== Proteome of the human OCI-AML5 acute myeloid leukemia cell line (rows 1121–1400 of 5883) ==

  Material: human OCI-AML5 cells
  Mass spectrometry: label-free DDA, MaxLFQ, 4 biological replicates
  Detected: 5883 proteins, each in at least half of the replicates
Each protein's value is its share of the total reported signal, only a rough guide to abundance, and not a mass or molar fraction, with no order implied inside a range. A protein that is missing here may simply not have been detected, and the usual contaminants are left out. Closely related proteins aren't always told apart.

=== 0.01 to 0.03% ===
  ACACA – Acetyl-CoA carboxylase 1 [Q13085]
  ACAD9 – Complex I assembly factor ACAD9, mitochondrial [Q9H845]
  ACAT2 – Acetyl-CoA acetyltransferase, cytosolic [Q9BWD1]
  ACOT7 – Cytosolic acyl coenzyme A thioester hydrolase [O00154]
  ACP1 – Low molecular weight phosphotyrosine protein phosphatase [P24666]
  ACSL4 – Long-chain-fatty-acid--CoA ligase 4 [O60488]
  ACTL6A – Actin-like protein 6A [O96019]
  AHCTF1 – Protein ELYS [Q8WYP5]
  AKAP8 – A-kinase anchor protein 8 [O43823]
  AKR1A1 – Aldo-keto reductase family 1 member A1 [P14550]
  ALDH4A1 – Delta-1-pyrroline-5-carboxylate dehydrogenase, mitochondrial [P30038]
  ANXA7 – Annexin A7 [P20073]
  AP1G1 – AP-1 complex subunit gamma-1 [O43747]
  AP1M1 – AP-1 complex subunit mu-1 [Q9BXS5]
  AP3D1 – AP-3 complex subunit delta-1 [O14617]
  APRT – Adenine phosphoribosyltransferase [P07741]
  ARHGAP4 – Rho GTPase-activating protein 4 [P98171]
  ARHGEF6 – Rho guanine nucleotide exchange factor 6 [Q15052]
  ASCC3 – Activating signal cointegrator 1 complex subunit 3 [Q8N3C0]
  ATAD2 – ATPase family AAA domain-containing protein 2 [Q6PL18]
  ATOX1 – Copper transport protein ATOX1 [O00244]
  ATP5MG – ATP synthase F(0) complex subunit g, mitochondrial [O75964]
  ATP5PF – ATP synthase peripheral stalk subunit F6, mitochondrial [P18859]
  ATP6V1E1 – V-type proton ATPase subunit E 1 [P36543]
  BAG2 – BAG family molecular chaperone regulator 2 [O95816]
  BAZ1A – Bromodomain adjacent to zinc finger domain protein 1A [Q9NRL2]
  BRD4 – Bromodomain-containing protein 4 [O60885]
  BRIX1 – Ribosome biogenesis protein BRX1 homolog [Q8TDN6]
  BTF3L4 – Transcription factor BTF3 homolog 4 [Q96K17]
  BTK – Tyrosine-protein kinase BTK [Q06187]
  CAB39 – Calcium-binding protein 39 [Q9Y376]
  CALU – Calumenin [O43852]
  CAPNS1 – Calpain small subunit 1 [P04632]
  CBFB – Core-binding factor subunit beta [Q13951]
  CEBPZ – CCAAT/enhancer-binding protein zeta [Q03701]
  CENPF – Centromere protein F [P49454]
  CHERP – Calcium homeostasis endoplasmic reticulum protein [Q8IWX8]
  CHTOP – Chromatin target of PRMT1 protein [Q9Y3Y2]
  CIRBP – Cold-inducible RNA-binding protein [Q14011]
  CLASP2 – CLIP-associating protein 2 [O75122]
  CLIP1 – CAP-Gly domain-containing linker protein 1 [P30622]
  CLNS1A – Methylosome subunit pICln [P54105]
  CMPK1 – UMP-CMP kinase [P30085]
  CNN2 – Calponin-2 [Q99439]
  CNPY2 – Protein canopy homolog 2 [Q9Y2B0]
  CNPY3 – Protein canopy homolog 3 [Q9BT09]
  COLGALT1 – Procollagen galactosyltransferase 1 [Q8NBJ5]
  COPE – Coatomer subunit epsilon [O14579]
  COPG2 – Coatomer subunit gamma-2 [Q9UBF2]
  COPS2 – COP9 signalosome complex subunit 2 [P61201]
  COPS3 – COP9 signalosome complex subunit 3 [Q9UNS2]
  COPS4 – COP9 signalosome complex subunit 4 [Q9BT78]
  COQ8A – Atypical kinase COQ8A, mitochondrial [Q8NI60]
  COX6B1 – Cytochrome c oxidase subunit 6B1 [P14854]
  CPNE1 – Copine-1 [Q99829]
  CSNK2A1/CSNK2A3 – Casein kinase II subunit alpha [P68400]
  CSTF2T – Cleavage stimulation factor subunit 2 tau variant [Q9H0L4]
  CUL3 – Cullin-3 [Q13618]
  CUL4A – Cullin-4A [Q13619]
  CWC27 – Spliceosome-associated protein CWC27 homolog [Q6UX04]
  CYB5B – Cytochrome b5 type B [O43169]
  CYCS – Cytochrome c [P99999]
  DDX19A – ATP-dependent RNA helicase DDX19A [Q9NUU7]
  DIAPH2 – Protein diaphanous homolog 2 [O60879]
  DIS3 – Exosome complex exonuclease RRP44 [Q9Y2L1]
  DLST – Dihydrolipoyllysine-residue succinyltransferase component of 2-oxoglutarate dehydrogenase complex, mitochondrial [P36957]
  DRG1 – Developmentally-regulated GTP-binding protein 1 [Q9Y295]
  DYNC1LI1 – Cytoplasmic dynein 1 light intermediate chain 1 [Q9Y6G9]
  EIF1AY – Eukaryotic translation initiation factor 1A, Y-chromosomal [O14602]
  ELAC2 – Zinc phosphodiesterase ELAC protein 2 [Q9BQ52]
  ELOA – Elongin-A [Q14241]
  ELP1 – Elongator complex protein 1 [O95163]
  ENSA – Alpha-endosulfine [O43768]
  EPS15L1 – Epidermal growth factor receptor substrate 15-like 1 [Q9UBC2]
  ERO1A – ERO1-like protein alpha [Q96HE7]
  ETHE1 – Persulfide dioxygenase ETHE1, mitochondrial [O95571]
  EXOC4 – Exocyst complex component 4 [Q96A65]
  FAM98B – Protein FAM98B [Q52LJ0]
  FDXR – NADPH:adrenodoxin oxidoreductase, mitochondrial [P22570]
  FKBP8 – Peptidyl-prolyl cis-trans isomerase FKBP8 [Q14318]
  FTSJ3 – pre-rRNA 2'-O-ribose RNA methyltransferase FTSJ3 [Q8IY81]
  FUBP3 – Far upstream element-binding protein 3 [Q96I24]
  GAK – Cyclin-G-associated kinase [O14976]
  GALNT2 – Polypeptide N-acetylgalactosaminyltransferase 2 [Q10471]
  GEMIN5 – Gem-associated protein 5 [Q8TEQ6]
  GLG1 – Golgi apparatus protein 1 [Q92896]
  GMIP – GEM-interacting protein [Q9P107]
  GNG5 – Guanine nucleotide-binding protein G(I)/G(S)/G(O) subunit gamma-5 [P63218]
  GNL3 – Guanine nucleotide-binding protein-like 3 [Q9BVP2]
  GRHPR – Glyoxylate reductase/hydroxypyruvate reductase [Q9UBQ7]
  GRWD1 – Glutamate-rich WD repeat-containing protein 1 [Q9BQ67]
  GYS1 – Glycogen [starch] synthase, muscle [P13807]
  H2AX – Histone H2AX [P16104]
  H3-3A – Histone H3.3 [P84243]
  HDGFL2 – Hepatoma-derived growth factor-related protein 2 [Q7Z4V5]
  HDHD5 – Haloacid dehalogenase-like hydrolase domain-containing 5 [Q9BXW7]
  HEXA – Beta-hexosaminidase subunit alpha [P06865]
  HEXB – Beta-hexosaminidase subunit beta [P07686]
  HLA-B – HLA class I histocompatibility antigen, B alpha chain [P01889]
  HLA-DRA – HLA class II histocompatibility antigen, DR alpha chain [P01903]
  HLA-DRB1 – HLA class II histocompatibility antigen, DRB1 beta chain [P01911]
  HMGN1 – Non-histone chromosomal protein HMG-14 [P05114]
  HTATSF1 – 17S U2 SnRNP complex component HTATSF1 [O43719]
  IDI1 – Isopentenyl-diphosphate Delta-isomerase 1 [Q13907]
  IMPDH1 – Inosine-5'-monophosphate dehydrogenase 1 [P20839]
  KDM3B – Lysine-specific demethylase 3B [Q7LBC6]
  KIF11 – Kinesin-like protein KIF11 [P52732]
  KLC1 – Kinesin light chain 1 [Q07866]
  KPNA4 – Importin subunit alpha-3 [O00629]
  LAMP2 – Lysosome-associated membrane glycoprotein 2 [P13473]
  LIG1 – DNA ligase 1 [P18858]
  LRRC40 – Leucine-rich repeat-containing protein 40 [Q9H9A6]
  LUC7L3 – Luc7-like protein 3 [O95232]
  LYPLA1 – Acyl-protein thioesterase 1 [O75608]
  LYPLA2 – Acyl-protein thioesterase 2 [O95372]
  MAD1L1 – Mitotic spindle assembly checkpoint protein MAD1 [Q9Y6D9]
  MANF – Mesencephalic astrocyte-derived neurotrophic factor [P55145]
  MEF2D – Myocyte-specific enhancer factor 2D [Q14814]
  METAP2 – Methionine aminopeptidase 2 [P50579]
  MIA3 – Transport and Golgi organization protein 1 homolog [Q5JRA6]
  MMS19 – MMS19 nucleotide excision repair protein homolog [Q96T76]
  MOGS – Mannosyl-oligosaccharide glucosidase [Q13724]
  MRTO4 – mRNA turnover protein 4 homolog [Q9UKD2]
  MSH2 – DNA mismatch repair protein Msh2 [P43246]
  MTCH2 – Mitochondrial carrier homolog 2 [Q9Y6C9]
  MTHFD1L – Monofunctional C1-tetrahydrofolate synthase, mitochondrial [Q6UB35]
  NAA10 – N-alpha-acetyltransferase 10 [P41227]
  NCAPH – Condensin complex subunit 2 [Q15003]
  NCF4 – Neutrophil cytosol factor 4 [Q15080]
  NCKAP1L – Nck-associated protein 1-like [P55160]
  NDUFA5 – NADH dehydrogenase [ubiquinone] 1 alpha subcomplex subunit 5 [Q16718]
  NDUFA8 – NADH dehydrogenase [ubiquinone] 1 alpha subcomplex subunit 8 [P51970]
  NDUFB10 – NADH dehydrogenase [ubiquinone] 1 beta subcomplex subunit 10 [O96000]
  NDUFS2 – NADH dehydrogenase [ubiquinone] iron-sulfur protein 2, mitochondrial [O75306]
  NDUFV1 – NADH dehydrogenase [ubiquinone] flavoprotein 1, mitochondrial [P49821]
  NDUFV3 – NADH dehydrogenase [ubiquinone] flavoprotein 3, mitochondrial [P56181]
  NFKB1 – Nuclear factor NF-kappa-B p105 subunit [P19838]
  NIT2 – Omega-amidase NIT2 [Q9NQR4]
  NKRF – NF-kappa-B-repressing factor [O15226]
  NMT1 – Glycylpeptide N-tetradecanoyltransferase 1 [P30419]
  NPM3 – Nucleoplasmin-3 [O75607]
  NRDC – Nardilysin [O43847]
  NUCKS1 – Nuclear ubiquitous casein and cyclin-dependent kinase substrate 1 [Q9H1E3]
  NUDCD1 – NudC domain-containing protein 1 [Q96RS6]
  NUP107 – Nuclear pore complex protein Nup107 [P57740]
  NUP153 – Nuclear pore complex protein Nup153 [P49790]
  OGFR – Opioid growth factor receptor [Q9NZT2]
  OPA1 – Dynamin-like GTPase OPA1, mitochondrial [O60313]
  OSTF1 – Osteoclast-stimulating factor 1 [Q92882]
  P4HA1 – Prolyl 4-hydroxylase subunit alpha-1 [P13674]
  PACSIN2 – Protein kinase C and casein kinase substrate in neurons protein 2 [Q9UNF0]
  PAFAH1B3 – Platelet-activating factor acetylhydrolase IB subunit alpha1 [Q15102]
  PAPSS1 – Bifunctional 3'-phosphoadenosine 5'-phosphosulfate synthase 1 [O43252]
  PCM1 – Pericentriolar material 1 protein [Q15154]
  PCNP – PEST proteolytic signal-containing nuclear protein [Q8WW12]
  PDAP1 – 28 kDa heat- and acid-stable phosphoprotein [Q13442]
  PFDN1 – Prefoldin subunit 1 [O60925]
  PFDN5 – Prefoldin subunit 5 [Q99471]
  PGAM5 – Serine/threonine-protein phosphatase PGAM5, mitochondrial [Q96HS1]
  PITPNB – Phosphatidylinositol transfer protein beta isoform [P48739]
  PITRM1 – Presequence protease, mitochondrial [Q5JRX3]
  PKN1 – Serine/threonine-protein kinase N1 [Q16512]
  PLPBP – Pyridoxal phosphate homeostasis protein [O94903]
  PLRG1 – Pleiotropic regulator 1 [O43660]
  PNPT1 – Polyribonucleotide nucleotidyltransferase 1, mitochondrial [Q8TCS8]
  POLDIP3 – Polymerase delta-interacting protein 3 [Q9BY77]
  POP1 – Ribonucleases P/MRP protein subunit POP1 [Q99575]
  PPP1R12A – Protein phosphatase 1 regulatory subunit 12A [O14974]
  PPP3CA – Protein phosphatase 3 catalytic subunit alpha [Q08209]
  PPP6R3 – Serine/threonine-protein phosphatase 6 regulatory subunit 3 [Q5H9R7]
  PRKAR1A – cAMP-dependent protein kinase type I-alpha regulatory subunit [P10644]
  PRPF3 – U4/U6 small nuclear ribonucleoprotein Prp3 [O43395]
  PRPF4 – U4/U6 small nuclear ribonucleoprotein Prp4 [O43172]
  PSMB4 – Proteasome subunit beta type-4 [P28070]
  PSMB6 – Proteasome subunit beta type-6 [P28072]
  PTCD3 – Small ribosomal subunit protein mS39 [Q96EY7]
  PTPN11 – Tyrosine-protein phosphatase non-receptor type 11 [Q06124]
  PUM3 – Pumilio homolog 3 [Q15397]
  PYCR2 – Pyrroline-5-carboxylate reductase 2 [Q96C36]
  RAB3GAP2 – Rab3 GTPase-activating protein non-catalytic subunit [Q9H2M9]
  RAD21 – Double-strand-break repair protein rad21 homolog [O60216]
  RASGRP2 – RAS guanyl-releasing protein 2 [Q7LDG7]
  RBM12 – RNA-binding protein 12 [Q9NTZ6]
  RBM28 – RNA-binding protein 28 [Q9NW13]
  RECQL – ATP-dependent DNA helicase Q1 [P46063]
  RIF1 – Telomere-associated protein RIF1 [Q5UIP0]
  RNASEH2A – Ribonuclease H2 subunit A [O75792]
  RNASEH2B – Ribonuclease H2 subunit B [Q5TBB1]
  RNASET2 – Ribonuclease T2 [O00584]
  ROCK1 – Rho-associated protein kinase 1 [Q13464]
  RPA2 – Replication protein A 32 kDa subunit [P15927]
  RPL35A – Large ribosomal subunit protein eL33 [P18077]
  RPL37A – Ribosomal protein L37a [M0R2L6]
  RPS27L – Ribosomal protein eS27-like [Q71UM5]
  RRP1B – Ribosomal RNA processing protein 1 homolog B [Q14684]
  RRS1 – Ribosome biogenesis regulatory protein homolog [Q15050]
  RUFY1 – RUN and FYVE domain-containing protein 1 [Q96T51]
  SACM1L – Phosphatidylinositol-3-phosphatase SAC1 [Q9NTJ5]
  SARS2 – Serine--tRNA ligase, mitochondrial [Q9NP81]
  SATB1 – DNA-binding protein SATB1 [Q01826]
  SCCPDH – Saccharopine dehydrogenase-like oxidoreductase [Q8NBX0]
  SDHB – Succinate dehydrogenase [ubiquinone] iron-sulfur subunit, mitochondrial [P21912]
  SEC16A – Protein transport protein Sec16A [O15027]
  SEC22B – Vesicle-trafficking protein SEC22b [O75396]
  SEC23IP – SEC23-interacting protein [Q9Y6Y8]
  SEC24C – Protein transport protein Sec24C [P53992]
  SEC61A1 – Protein transport protein Sec61 subunit alpha isoform 1 [P61619]
  SEC63 – Translocation protein SEC63 homolog [Q9UGP8]
  SEPTIN11 – Septin-11 [Q9NVA2]
  SEPTIN6 – Septin-6 [Q14141]
  SERPINB8 – Serpin B8 [P50452]
  SF3B4 – Splicing factor 3B subunit 4 [Q15427]
  SF3B5 – Splicing factor 3B subunit 5 [Q9BWJ5]
  SGTA – Small glutamine-rich tetratricopeptide repeat-containing protein alpha [O43765]
  SH3BP1 – SH3 domain-binding protein 1 [Q9Y3L3]
  SLC1A5 – Neutral amino acid transporter B(0) [Q15758]
  SLK – STE20-like serine/threonine-protein kinase [Q9H2G2]
  SLTM – SAFB-like transcription modulator [Q9NWH9]
  SMARCD2 – SWI/SNF-related matrix-associated actin-dependent regulator of chromatin subfamily D member 2 [Q92925]
  SMU1 – WD40 repeat-containing protein SMU1 [Q2TAY7]
  SNAP23 – Synaptosomal-associated protein 23 [O00161]
  SNRPB/SNRPN – Small nuclear ribonucleoprotein-associated proteins B and B' [P14678]
  SNTB1 – Beta-1-syntrophin [Q13884]
  SNW1 – SNW domain-containing protein 1 [Q13573]
  SNX1 – Sorting nexin-1 [Q13596]
  SNX5 – Sorting nexin-5 [Q9Y5X3]
  SPECC1 – Cytospin-B [Q5M775]
  SRCAP – Helicase SRCAP [Q6ZRS2]
  SRI – Sorcin [P30626]
  SRPRA – Signal recognition particle receptor subunit alpha [P08240]
  SRPRB – Signal recognition particle receptor subunit beta [Q9Y5M8]
  SRSF10 – Serine/arginine-rich splicing factor 10 [O75494]
  SRSF5 – Serine/arginine-rich splicing factor 5 [Q13243]
  STAT3 – Signal transducer and activator of transcription 3 [P40763]
  STT3A – Dolichyl-diphosphooligosaccharide--protein glycosyltransferase subunit STT3A [P46977]
  STT3B – Dolichyl-diphosphooligosaccharide--protein glycosyltransferase subunit STT3B [Q8TCJ2]
  SUPT6H – Transcription elongation factor SPT6 [Q7KZ85]
  TBCE – Tubulin-specific chaperone E [Q15813]
  TBL1XR1 – F-box-like/WD repeat-containing protein TBL1XR1 [Q9BZK7]
  TBL3 – Transducin beta-like protein 3 [Q12788]
  TECR – Very-long-chain enoyl-CoA reductase [Q9NZ01]
  TFAM – Transcription factor A, mitochondrial [Q00059]
  TIAL1 – Nucleolysin TIAR [Q01085]
  TIMM13 – Mitochondrial import inner membrane translocase subunit Tim13 [Q9Y5L4]
  TIMM50 – Mitochondrial import inner membrane translocase subunit TIM50 [Q3ZCQ8]
  TIPRL – TIP41-like protein [O75663]
  TMEM109 – Voltage-gated monoatomic cation channel TMEM109 [Q9BVC6]
  TOMM40 – Mitochondrial import receptor subunit TOM40 homolog [O96008]
  TPD52L2 – Tumor protein D54 [O43399]
  TRMT10C – tRNA methyltransferase 10 homolog C [Q7L0Y3]
  TSNAX – Translin-associated protein X [Q99598]
  TUBA1A – Tubulin alpha-1A chain [Q71U36]
  TUBA4A – Tubulin alpha-4A chain [P68366]
  TUBG1/TUBG2 – Tubulin gamma-1 chain [P23258]
  TXLNA – Alpha-taxilin [P40222]
  TXNDC17 – Thioredoxin domain-containing protein 17 [Q9BRA2]
  TXNL1 – Thioredoxin-like protein 1 [O43396]
  TYMS – Thymidylate synthase [P04818]
  UBE2K – Ubiquitin-conjugating enzyme E2 K [P61086]
  UBQLN1 – Ubiquilin-1 [Q9UMX0]
  UBXN1 – UBX domain-containing protein 1 [Q04323]
  UFC1 – Ubiquitin-fold modifier-conjugating enzyme 1 [Q9Y3C8]
  UQCRQ – Cytochrome b-c1 complex subunit 8 [O14949]
  USP10 – Ubiquitin carboxyl-terminal hydrolase 10 [Q14694]
  USP24 – Ubiquitin carboxyl-terminal hydrolase 24 [Q9UPU5]
  USP39 – Ubiquitin carboxyl-terminal hydrolase 39 [Q53GS9]
  UTP20 – Small subunit processome component 20 homolog [O75691]
  VBP1 – Prefoldin subunit 3 [P61758]
  VCPIP1 – Deubiquitinating protein VCPIP1 [Q96JH7]
  WBP11 – WW domain-binding protein 11 [Q9Y2W2]
  WDR36 – WD repeat-containing protein 36 [Q8NI36]
  WDR43 – WD repeat-containing protein 43 [Q15061]
  XPO7 – Exportin-7 [Q9UIA9]
  XPOT – Exportin-T [O43592]
  YLPM1 – YLP motif-containing protein 1 [P49750]
  YTHDF2 – YTH domain-containing family protein 2 [Q9Y5A9]
  YY1 – Transcriptional repressor protein YY1 [P25490]
  ZC3H15 – Zinc finger CCCH domain-containing protein 15 [Q8WU90]
  ZFR – Zinc finger RNA-binding protein [Q96KR1]
  ZNF638 – Zinc finger protein 638 [Q14966]